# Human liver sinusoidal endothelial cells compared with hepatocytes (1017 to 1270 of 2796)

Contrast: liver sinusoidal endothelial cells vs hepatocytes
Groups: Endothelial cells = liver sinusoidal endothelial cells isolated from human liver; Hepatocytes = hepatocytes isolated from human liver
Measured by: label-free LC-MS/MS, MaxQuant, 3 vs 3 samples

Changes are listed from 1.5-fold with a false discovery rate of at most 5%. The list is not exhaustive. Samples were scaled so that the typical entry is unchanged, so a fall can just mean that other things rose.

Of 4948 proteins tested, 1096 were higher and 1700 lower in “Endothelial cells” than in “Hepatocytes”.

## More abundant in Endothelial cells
gene,protein,fold,same_direction_in
PPP6R3,Serine/threonine-protein phosphatase 6 regulatory subunit 3,6.2-fold,3/3
IPO4,Importin-4,6.2-fold,3/3
TELO2,Telomere length regulation protein TEL2 homolog,6.2-fold,3/3
SMAP,Small acidic protein,6.2-fold,3/3
UTP25,U3 small nucleolar RNA-associated protein 25 homolog,6.2-fold,3/3
TPD52L2,Tumor protein D54,6.2-fold,3/3
CSRP1,Cysteine and glycine-rich protein 1,6.1-fold,3/3
OSTF1,Osteoclast-stimulating factor 1,6.1-fold,3/3
TRIM65,E3 ubiquitin-protein ligase TRIM65,6.1-fold,3/3
DCTN4,Dynactin subunit 4,6.1-fold,3/3
NOB1,RNA-binding protein NOB1,6.1-fold,3/3
FCHO2,F-BAR domain only protein 2,6-fold,3/3
CDK7,Cyclin-dependent kinase 7,6-fold,3/3
MED23,Mediator of RNA polymerase II transcription subunit 23,6-fold,3/3
PFDN1,Prefoldin subunit 1,6-fold,3/3
STK25,Serine/threonine-protein kinase 25,5.9-fold,3/3
CARM1,Histone-arginine methyltransferase CARM1,5.9-fold,3/3
EHD3,EH domain-containing protein 3,5.9-fold,3/3
SUPT16H,FACT complex subunit SPT16,5.9-fold,3/3
SETD3,Actin-histidine N-methyltransferase,5.9-fold,3/3
URB2,Unhealthy ribosome biogenesis protein 2 homolog,5.9-fold,3/3
EOGT,EGF domain-specific O-linked N-acetylglucosamine transferase,5.9-fold,3/3
CDC42EP1,Cdc42 effector protein 1,5.8-fold,3/3
P2RX4,P2X purinoceptor 4,5.8-fold,3/3
VPS33A,Vacuolar protein sorting-associated protein 33A,5.8-fold,3/3
MYO5A,Unconventional myosin-Va,5.8-fold,3/3
IGFBP2,Insulin-like growth factor-binding protein 2,5.8-fold,3/3
UBE2M,NEDD8-conjugating enzyme Ubc12,5.8-fold,3/3
BLOC1S2,Biogenesis of lysosome-related organelles complex 1 subunit 2,5.8-fold,3/3
TWF2,Twinfilin-2,5.8-fold,3/3
EIF2A,Eukaryotic translation initiation factor 2A,5.8-fold,3/3
DEGS1,Sphingolipid delta(4)-desaturase DES1,5.8-fold,3/3
NRM,Nurim,5.7-fold,3/3
KDELR3,ER lumen protein-retaining receptor 3,5.7-fold,3/3
MEPCE,7SK snRNA methylphosphate capping enzyme,5.7-fold,3/3
HSPA14,Heat shock 70 kDa protein 14,5.7-fold,3/3
FOCAD,Focadhesin,5.7-fold,3/3
UTP15,U3 small nucleolar RNA-associated protein 15 homolog,5.7-fold,3/3
TUBGCP2,Gamma-tubulin complex component 2,5.7-fold,3/3
AFG2A,ATPase family gene 2 protein homolog A,5.7-fold,3/3
GTF2F1,General transcription factor IIF subunit 1,5.7-fold,3/3
PLIN3,Perilipin-3,5.7-fold,3/3
CBX5,Chromobox protein homolog 5,5.6-fold,3/3
NRAS,GTPase NRas,5.6-fold,3/3
NRDC,Nardilysin,5.6-fold,3/3
ABCE1,ATP-binding cassette sub-family E member 1,5.6-fold,3/3
NSA2,Ribosome biogenesis protein NSA2 homolog,5.6-fold,3/3
VPS18,Vacuolar protein sorting-associated protein 18 homolog,5.6-fold,3/3
SMAD2,Mothers against decapentaplegic homolog 2,5.6-fold,3/3
SNX8,Sorting nexin-8,5.6-fold,3/3
XPNPEP1,Xaa-Pro aminopeptidase 1,5.5-fold,3/3
METAP1,Methionine aminopeptidase 1,5.5-fold,3/3
TOM1L2,TOM1-like protein 2,5.5-fold,3/3
CERT1,Ceramide transfer protein,5.5-fold,3/3
TSR1,Pre-rRNA-processing protein TSR1 homolog,5.5-fold,3/3
ITPA,Inosine triphosphate pyrophosphatase,5.5-fold,3/3
USP14,Ubiquitin carboxyl-terminal hydrolase 14,5.4-fold,3/3
WDR3,WD repeat-containing protein 3,5.4-fold,3/3
AHSA1,Activator of 90 kDa heat shock protein ATPase homolog 1,5.4-fold,3/3
GSN,Gelsolin,5.4-fold,3/3
CUL2,Cullin-2,5.4-fold,3/3
TAB1,TGF-beta-activated kinase 1 and MAP3K7-binding protein 1,5.4-fold,3/3
XPO1,Exportin-1,5.4-fold,3/3
WNK1,Serine/threonine-protein kinase WNK1,5.4-fold,3/3
IST1,IST1 homolog,5.3-fold,3/3
CAP1,Adenylyl cyclase-associated protein 1,5.3-fold,3/3
SENP3,Sentrin-specific protease 3,5.3-fold,3/3
ANAPC4,Anaphase-promoting complex subunit 4,5.3-fold,3/3
HNRNPLL,Heterogeneous nuclear ribonucleoprotein L-like,5.3-fold,3/3
PAFAH1B2,Platelet-activating factor acetylhydrolase IB subunit alpha2,5.3-fold,3/3
CIAO2B,Cytosolic iron-sulfur assembly component 2B,5.3-fold,3/3
VPS41,Vacuolar protein sorting-associated protein 41 homolog,5.3-fold,3/3
CCDC6,Coiled-coil domain-containing protein 6,5.3-fold,3/3
MINK1,Misshapen-like kinase 1,5.3-fold,3/3
PITHD1,PITH domain-containing protein 1,5.3-fold,3/3
ITM2B,Integral membrane protein 2B,5.2-fold,3/3
MARK3,MAP/microtubule affinity-regulating kinase 3,5.2-fold,3/3
HIP1,Huntingtin-interacting protein 1,5.2-fold,3/3
FNBP1L,Formin-binding protein 1-like,5.2-fold,3/3
PRRC2B,Protein PRRC2B,5.2-fold,3/3
SLX9,Ribosome biogenesis protein SLX9 homolog,5.2-fold,3/3
MARK2,Serine/threonine-protein kinase MARK2,5.2-fold,3/3
NACC1,Nucleus accumbens-associated protein 1,5.2-fold,3/3
PIP4K2B,Phosphatidylinositol 5-phosphate 4-kinase type-2 beta,5.2-fold,3/3
ECE1,Endothelin-converting enzyme 1,5.2-fold,3/3

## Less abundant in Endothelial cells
gene,protein,fold,same_direction_in
CTSH,Pro-cathepsin H,16-fold,2/2
MTCH2,Mitochondrial carrier homolog 2,16-fold,3/3
PEX1,Peroxisomal ATPase PEX1,16-fold,3/3
SIRT5,"NAD-dependent protein deacylase sirtuin-5, mitochondrial",16-fold,3/3
SCLY,Selenocysteine lyase,16-fold,3/3
LACTB2,Endoribonuclease LACTB2,16-fold,3/3
GALK1,Galactokinase,16-fold,3/3
PHKB,Phosphorylase b kinase regulatory subunit beta,16-fold,3/3
MFSD3,Major facilitator superfamily domain-containing protein 3,16-fold,2/2
FH,"Fumarate hydratase, mitochondrial",16-fold,3/3
KNTC1,Kinetochore-associated protein 1,16-fold,3/3
ALG12,"Dol-P-Man:Man(7)GlcNAc(2)-PP-Dol alpha-1,6-mannosyltransferase",16-fold,3/3
CDH2,Cadherin-2,16-fold,3/3
NNMT,Nicotinamide N-methyltransferase,16-fold,3/3
KANK1,KN motif and ankyrin repeat domain-containing protein 1,15-fold,3/3
PARP9,Protein mono-ADP-ribosyltransferase PARP9,15-fold,3/3
LRP1,Prolow-density lipoprotein receptor-related protein 1,15-fold,3/3
SLC25A22,Mitochondrial glutamate carrier 1,15-fold,3/3
HABP2,Factor VII-activating protease,15-fold,3/3
SFXN1,Sideroflexin-1,15-fold,3/3
TEP1,Telomerase protein component 1,15-fold,3/3
SUCLG1,"Succinate--CoA ligase [ADP/GDP-forming] subunit alpha, mitochondrial",15-fold,3/3
RNF5,E3 ubiquitin-protein ligase RNF5,15-fold,3/3
SDHD,"Succinate dehydrogenase [ubiquinone] cytochrome b small subunit, mitochondrial",15-fold,3/3
CROT,Peroxisomal carnitine O-octanoyltransferase,15-fold,2/2
DSP,Desmoplakin,15-fold,3/3
SLC35A3,UDP-N-acetylglucosamine transporter,15-fold,3/3
TMEM120A,Transmembrane protein 120A,15-fold,3/3
RAB43,Ras-related protein Rab-43,15-fold,3/3
ACYP2,Acylphosphatase-2,15-fold,3/3
PDLIM2,PDZ and LIM domain protein 2,14-fold,2/2
AKR1A1,Aldo-keto reductase family 1 member A1,14-fold,3/3
MT-ATP6,ATP synthase F(0) complex subunit a,14-fold,3/3
RNF170,E3 ubiquitin-protein ligase RNF170,14-fold,3/3
TCTA,T-cell leukemia translocation-altered gene protein,14-fold,2/2
MTSS1,Protein MTSS 1,14-fold,2/2
LMO7,LIM domain 7,14-fold,3/3
GOT2,"Aspartate aminotransferase, mitochondrial",14-fold,3/3
CAPN5,Calpain-5,14-fold,3/3
MT2A/MT1X/MT1G,Metallothionein-2,14-fold,3/3
SHROOM1,Protein Shroom1,13-fold,3/3
RUSF1,RUS family member 1,13-fold,3/3
HACD2,Very-long-chain (3R)-3-hydroxyacyl-CoA dehydratase 2,13-fold,3/3
CISD1,CDGSH iron-sulfur domain-containing protein 1,13-fold,3/3
ATPAF2,ATP synthase mitochondrial F1 complex assembly factor 2,13-fold,3/3
SHTN1,Shootin-1,13-fold,2/2
NSUN7,Putative methyltransferase NSUN7,13-fold,3/3
ABHD14B,Putative protein-lysine deacylase ABHD14B,13-fold,3/3
MACROH2A2,Core histone macro-H2A.2,13-fold,2/2
SELENOO,"Protein adenylyltransferase SelO, mitochondrial",13-fold,3/3
DMAC2L,"ATP synthase subunit s, mitochondrial",13-fold,3/3
FKBP2,Peptidyl-prolyl cis-trans isomerase FKBP2,13-fold,3/3
SOWAHC,Ankyrin repeat domain-containing protein SOWAHC,13-fold,3/3
PTPN6,Tyrosine-protein phosphatase non-receptor type 6,13-fold,2/2
RAB29,Ras-related protein Rab-7L1,13-fold,2/2
MTO1,"5-taurinomethyluridine-[tRNA] synthase subunit MTO1, mitochondrial",13-fold,3/3
HAX1,HCLS1-associated protein X-1,13-fold,3/3
TMEM186,Transmembrane protein 186,12-fold,2/2
BTD,Biotinidase,12-fold,3/3
PRDX3,"Thioredoxin-dependent peroxide reductase, mitochondrial",12-fold,3/3
AGPAT3,1-acyl-sn-glycerol-3-phosphate acyltransferase gamma,12-fold,3/3
TMEM97,Sigma intracellular receptor 2,12-fold,3/3
NDUFV2,"NADH dehydrogenase [ubiquinone] flavoprotein 2, mitochondrial",12-fold,3/3
NLRX1,NLR family member X1,12-fold,3/3
GHITM,Growth hormone-inducible transmembrane protein,12-fold,3/3
NHERF1,Na(+)/H(+) exchange regulatory cofactor NHE-RF1,12-fold,3/3
ALDH9A1,4-trimethylaminobutyraldehyde dehydrogenase,12-fold,3/3
SDF2L1,Stromal cell-derived factor 2-like protein 1,12-fold,3/3
APOOL,MICOS complex subunit MIC27,12-fold,3/3
PPA2,"Inorganic pyrophosphatase 2, mitochondrial",12-fold,3/3
CTSZ,Cathepsin Z,12-fold,3/3
CHCHD4,Mitochondrial intermembrane space import and assembly protein 40,12-fold,3/3
PPIF,"Peptidyl-prolyl cis-trans isomerase F, mitochondrial",12-fold,3/3
CNPY3,Protein canopy homolog 3,12-fold,3/3
MFN2,Mitofusin-2,12-fold,3/3
TMEM160,Transmembrane protein 160,12-fold,3/3
DDO,D-aspartate oxidase,12-fold,3/3
PNPO,Pyridoxine-5'-phosphate oxidase,12-fold,3/3
SLC7A2,Cationic amino acid transporter 2,12-fold,2/2
PLEKHA4,Pleckstrin homology domain-containing family A member 4,12-fold,3/3
ABCD1,ATP-binding cassette sub-family D member 1,12-fold,3/3
DNAJA3,"DnaJ homolog subfamily A member 3, mitochondrial",12-fold,3/3
HSCB,Iron-sulfur cluster co-chaperone protein HscB,11-fold,2/2
WDR24,GATOR2 complex protein WDR24,11-fold,2/2

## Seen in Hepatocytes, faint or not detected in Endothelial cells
gene,description,replicates_detected
ATP7B,Copper-transporting ATPase 2,3/3
AFM,Afamin,3/3
SERPINA4,Kallistatin,3/3
RNASE2,Non-secretory ribonuclease,3/3
PLS1,Plastin-1,3/3
CPB2,Carboxypeptidase B2,3/3
ABCG5,ATP-binding cassette sub-family G member 5,3/3
RTP3,Receptor-transporting protein 3,3/3
TDO2,"Tryptophan 2,3-dioxygenase",3/3
NOS1AP,Carboxyl-terminal PDZ ligand of neuronal nitric oxide synthase protein,3/3
SLC6A1,Sodium- and chloride-dependent GABA transporter 1,3/3
CRYM,Ketimine reductase mu-crystallin,3/3
DNAJB9,DnaJ homolog subfamily B member 9,3/3
FPGS,"Folylpolyglutamate synthase, mitochondrial",3/3
VSNL1,Visinin-like protein 1,3/3
MAGIX,PDZ domain-containing protein MAGIX,3/3
A0A087WT57,Uncharacterized protein,3/3
PID1,"PTB-containing, cubilin and LRP1-interacting protein",3/3
ACP6,Lysophosphatidic acid phosphatase type 6,3/3
CACFD1,Calcium channel flower homolog,3/3
UGT3A1,UDP-glucuronosyltransferase 3A1,3/3
ENTPD8,Ectonucleoside triphosphate diphosphohydrolase 8,3/3
FRRS1,Ferric-chelate reductase 1,3/3
GBA3,Cytosolic beta-glucosidase,3/3
SLC23A1,Solute carrier family 23 member 1,3/3
GNAO1,Guanine nucleotide-binding protein G(o) subunit alpha,3/3
STARD5,StAR-related lipid transfer protein 5,3/3
RILP,Rab-interacting lysosomal protein,3/3
FAM20A,Pseudokinase FAM20A,3/3
ANG,Angiogenin,3/3
ANO1,Anoctamin-1,3/3
NUDT7,Peroxisomal coenzyme A diphosphatase NUDT7,3/3
GTPBP3,"5-taurinomethyluridine-[tRNA] synthase subunit GTPB3, mitochondrial",3/3
FAM210B,"Protein FAM210B, mitochondrial",3/3
PATJ,InaD-like protein,3/3
TMEM38B,Trimeric intracellular cation channel type B,3/3
TM6SF2,Transmembrane 6 superfamily member 2,3/3
GCH1,GTP cyclohydrolase 1,3/3
SERPINA5,Plasma serine protease inhibitor,3/3
SERPINA6,Corticosteroid-binding globulin,3/3
GJB2,Gap junction beta-2 protein,3/3
FOXA1/FOXA3,Hepatocyte nuclear factor 3-alpha,3/3
DGAT2,Diacylglycerol O-acyltransferase 2,3/3
ABCG8,ATP-binding cassette sub-family G member 8,3/3
PRTN3,Myeloblastin,3/3
GPLD1,Phosphatidylinositol-glycan-specific phospholipase D,3/3
PHLDB3,Pleckstrin homology-like domain family B member 3,3/3
SRD5A2,3-oxo-5-alpha-steroid 4-dehydrogenase 2,3/3
PLEKHG3,Pleckstrin homology domain-containing family G member 3,3/3
OXLD1,Oxidoreductase-like domain-containing protein 1,3/3
NHLRC1,E3 ubiquitin-protein ligase NHLRC1,3/3
CAMK2B,Calcium/calmodulin-dependent protein kinase type II subunit beta,3/3
SOWAHB,Ankyrin repeat domain-containing protein SOWAHB,3/3
CLGN,Calmegin,3/3
UNC93A,Protein unc-93 homolog A,3/3
CHN2,Beta-chimaerin,3/3
SEMA4G,Semaphorin-4G,3/3
UQCC5,Ubiquinol-cytochrome c reductase complex assembly factor 5,3/3
F5,Coagulation factor V,3/3
GPRC5C,G-protein coupled receptor family C group 5 member C,3/3
APOL6,Apolipoprotein L6,3/3
MCRIP2,MAPK regulated corepressor interacting protein 2,3/3
SLC16A7,Monocarboxylate transporter 2,3/3
GAS2,Growth arrest-specific protein 2,3/3
COQ4,"Ubiquinone biosynthesis protein COQ4 homolog, mitochondrial",3/3
ACAT1,,3/3
HYAL1,Hyaluronidase-1,3/3
CLDN12,Claudin-12,3/3
DEPDC5,GATOR1 complex protein DEPDC5,3/3
SAYSD1,SAYSvFN domain-containing protein 1,3/3
PPP1R3B,Protein phosphatase 1 regulatory subunit 3B,3/3
F8VP50,aldehyde dehydrogenase (NAD(+)),3/3
APBA1,Amyloid-beta A4 precursor protein-binding family A member 1,3/3
SLC2A9,"Solute carrier family 2, facilitated glucose transporter member 9",3/3
TMEM30B,Cell cycle control protein 50B,3/3
GBP7,Guanylate-binding protein 7,3/3
LIPC,Hepatic triacylglycerol lipase,3/3
PPM1L,Protein phosphatase 1L,3/3
ACOT4,Peroxisomal succinyl-coenzyme A thioesterase,3/3
FAM151A,Protein FAM151A,3/3
SYPL2,Synaptophysin-like protein 2,3/3
SERPINA7,Thyroxine-binding globulin,3/3
HOMER2,Homer protein homolog 2,3/3
CADM1,Cell adhesion molecule 1,3/3
CMC4,Cx9C motif-containing protein 4,3/3